Staphylococcus aureus Putative membrane protein (SAUSA300_0222)

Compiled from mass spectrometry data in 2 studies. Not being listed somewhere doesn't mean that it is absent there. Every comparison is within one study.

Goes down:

6 µM L15 (5 h) vs DMSO [Staphylococcus aureus USA300 Lac (JE2) cells]: 1.6x (n=4)
6 h vs 3 h of growth [cells of Staphylococcus aureus USA300 LAC grown in TSB]: 1.9x (n=4)
16 h vs 3 h of growth [cells of Staphylococcus aureus USA300 LAC grown in TSB]: 2.5x (n=4)